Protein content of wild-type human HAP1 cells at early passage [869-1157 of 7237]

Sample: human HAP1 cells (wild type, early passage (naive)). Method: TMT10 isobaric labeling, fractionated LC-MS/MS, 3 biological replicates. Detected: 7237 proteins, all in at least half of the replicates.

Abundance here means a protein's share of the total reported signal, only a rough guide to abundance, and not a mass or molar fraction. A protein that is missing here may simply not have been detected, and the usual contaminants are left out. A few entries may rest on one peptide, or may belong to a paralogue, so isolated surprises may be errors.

GDI1: 0.029%; EMC1: 0.029%; CSK: 0.029%; ANXA7: 0.029%; MRTO4: 0.029%; G3BP2: 0.029%; MTA1: 0.029%; FXR1: 0.029%; NAMPT: 0.029%; SRSF5: 0.029%; CUL4B: 0.029%; TRMT10C: 0.029%; LARS2: 0.029%; WDR44: 0.029%.
NUP107: 0.029%; HGS: 0.029%; CRMP1: 0.029%; TSN: 0.029%; ASH2L: 0.029%; PIK3C2A: 0.029%; FKBP10: 0.029%; SH3PXD2B: 0.029%; DHX29: 0.029%; EIF3E: 0.029%; GSTP1: 0.029%; BLMH: 0.029%; SNX6: 0.029%; GNPDA1: 0.029%.
SARS1: 0.029%; PFKL: 0.029%; PSME4: 0.029%; HLTF: 0.029%; PSMA2: 0.029%; RBMX: 0.029%; TRRAP: 0.029%; NASP: 0.029%; CCDC6: 0.029%; RPL34: 0.029%; XPO5: 0.029%; APRT: 0.029%; RNF20: 0.029%; PRP4K: 0.028%.
DNAJC9: 0.028%; DDX10: 0.028%; HOOK3: 0.028%; HP1BP3: 0.028%; DYNC2H1: 0.028%; MACROH2A1: 0.028%; ESF1: 0.028%; TOMM34: 0.028%; SFXN1: 0.028%; PSMB2: 0.028%; NLN: 0.028%; LSG1: 0.028%; SKIC3: 0.028%; NUSAP1: 0.028%.
GTF3C4: 0.028%; ABCD3: 0.028%; MTA2: 0.028%; GSR: 0.028%; PARK7: 0.028%; ENAH: 0.028%; IWS1: 0.028%; TCEB3: 0.028%; WDR12: 0.028%; CTR9: 0.028%; HIP1: 0.028%; DHFR: 0.028%; PSPC1: 0.028%; YWHAQ: 0.028%.
CDV3: 0.028%; ZC3H11A: 0.028%; PSMA6: 0.028%; CNP: 0.028%; TMX1: 0.027%; RPL11: 0.027%; PLCB3: 0.027%; ITSN1: 0.027%; IGF2BP2: 0.027%; AP1M1: 0.027%; PHIP: 0.027%; RPS21: 0.027%; NUDCD1: 0.027%; PAFAH1B1: 0.027%.
CUL2: 0.027%; XPO7: 0.027%; CPSF2: 0.027%; PTGFRN: 0.027%; SAFB2: 0.027%; RBM25: 0.027%; TYMS: 0.027%; PRPF31: 0.027%; NAE1: 0.027%; SAMHD1: 0.027%; SNX12: 0.027%; CRNKL1: 0.027%; PYGB: 0.027%; RANBP1: 0.027%.
RPAP3: 0.027%; HPRT1: 0.027%; POLE: 0.027%; HIBCH: 0.027%; PRIM1: 0.027%; UFL1: 0.027%; KIFBP: 0.027%; SACM1L: 0.027%; ALDH9A1: 0.027%; YTHDC2: 0.027%; SMARCC2: 0.027%; GSTO1: 0.027%; NUFIP2: 0.027%; RNPEP: 0.027%.
DCAF13: 0.026%; ATP6V1E1: 0.026%; DLST: 0.026%; MAPK1: 0.026%; SAE1: 0.026%; DDOST: 0.026%; HSD17B12: 0.026%; POLDIP3: 0.026%; UACA: 0.026%; FAM120A: 0.026%; PCK2: 0.026%; ASS1: 0.026%; DIP2B: 0.026%; RBM15: 0.026%.
NOC3L: 0.026%; ADSS2: 0.026%; PRC1: 0.026%; NRDC: 0.026%; POLR1A: 0.026%; ATXN2: 0.026%; OCRL: 0.026%; ERP29: 0.026%; LAS1L: 0.026%; NOL6: 0.026%; DNAJB11: 0.026%; TECR: 0.026%; ALDH6A1: 0.026%; NDUFB10: 0.026%.
CHMP1A: 0.026%; KDM1A: 0.026%; NCAPH: 0.026%; KIF2A: 0.026%; NDUFS1: 0.026%; OGA: 0.026%; PSME3: 0.026%; PSMA1: 0.026%; CCNB1: 0.026%; PTBP1: 0.026%; EIF1AX: 0.026%; RPS14: 0.026%; CLIC1: 0.026%; RIC8A: 0.026%.
NBAS: 0.026%; SMU1: 0.026%; DLGAP5: 0.026%; WDR3: 0.026%; TUBGCP2: 0.026%; RPL36A: 0.025%; EHD1: 0.025%; KHDRBS1: 0.025%; STAU2: 0.025%; WDR46: 0.025%; CD2AP: 0.025%; NUDT21: 0.025%; PARN: 0.025%; WDR43: 0.025%.
PUS7: 0.025%; CUL5: 0.025%; IDH2: 0.025%; GCLC: 0.025%; ROCK1: 0.025%; TTF2: 0.025%; WBP11: 0.025%; CHD8: 0.025%; USP8: 0.025%; PSMD14: 0.025%; GNL2: 0.025%; WDR82: 0.025%; NCOR1: 0.025%; ANXA11: 0.025%.
WNK1: 0.025%; ERP44: 0.025%; GATAD2A: 0.025%; TCEA1: 0.025%; PPP1R10: 0.025%; RRP9: 0.025%; ZC3H18: 0.025%; CORO7: 0.025%; LBR: 0.025%; HBS1L: 0.025%; RPLP0: 0.025%; CCDC47: 0.025%; PTPN1: 0.025%; SYMPK: 0.025%.
ATP11C: 0.025%; ARHGEF1: 0.025%; SAP18: 0.025%; ACOX1: 0.025%; ZNF598: 0.025%; PCF11: 0.025%; USP15: 0.025%; RBM12B: 0.025%; UBE3A: 0.024%; CA2: 0.024%; LRRFIP1: 0.024%; STUB1: 0.024%; KRR1: 0.024%; PITPNB: 0.024%.
SPEN: 0.024%; SRP72: 0.024%; LUZP1: 0.024%; NDUFA9: 0.024%; YTHDC1: 0.024%; SORD: 0.024%; WDR33: 0.024%; HERC1: 0.024%; WARS: 0.024%; GYS1: 0.024%; UTP4: 0.024%; ATAD2: 0.024%; FLOT2: 0.024%; SCAF11: 0.024%.
SPAG9: 0.024%; IPO9: 0.024%; NCLN: 0.024%; PTPN11: 0.024%; STAU1: 0.024%; AMPD2: 0.024%; TBCB: 0.024%; MIPEP: 0.024%; ESD: 0.024%; HDGF: 0.024%; MACF1: 0.024%; ADD2: 0.024%; RPS15: 0.024%; NT5DC2: 0.024%.
KLC2: 0.024%; RBM22: 0.024%; MED1: 0.024%; PDLIM5: 0.024%; TOPBP1: 0.024%; FTSJ3: 0.024%; EIF4A2: 0.024%; SKIC2: 0.024%; NEMF: 0.024%; ELP1: 0.024%; AK3: 0.024%; ALDH7A1: 0.023%; YME1L1: 0.023%; APEX1: 0.023%.
LRRC59: 0.023%; CDC42BPB: 0.023%; BTF3: 0.023%; MYEF2: 0.023%; PLAA: 0.023%; EIF2B1: 0.023%; WAPL: 0.023%; TMF1: 0.023%; TIPRL: 0.023%; MAP7D3: 0.023%; PRRC2A: 0.023%; NCAPG: 0.023%; ERC1: 0.023%; EHD4: 0.023%.
RAB1B: 0.023%; RPS26: 0.023%; NSFL1C: 0.023%; NOB1: 0.023%; CHMP2B: 0.023%; TWF1: 0.023%; USP10: 0.023%; DNAJC2: 0.023%; GRB2: 0.023%; UBLCP1: 0.023%; SBNO1: 0.023%; ESYT2: 0.023%; PRMT1: 0.023%; POLR3A: 0.023%.
NOL8: 0.023%; AP3D1: 0.023%; ACTR3: 0.023%; COPS3: 0.023%; CARM1: 0.023%; RAI14: 0.023%; CORO1B: 0.023%; URB1: 0.023%; PEG10: 0.023%.